**Trehalose 6-phosphate phosphatase (Os03g0224300), Oryza sativa**

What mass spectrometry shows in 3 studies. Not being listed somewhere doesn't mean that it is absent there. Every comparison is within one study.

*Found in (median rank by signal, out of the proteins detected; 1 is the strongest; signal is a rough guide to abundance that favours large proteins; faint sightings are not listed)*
• shoot (Oryza sativa with Rhizoctonia solani) [rank 2400 of 4300 (1 study)]
• shoot [rank 2500 of 4300 (1 study)]
• leaf [rank 4300 of 6800 (2 studies, 3900 to 4700)]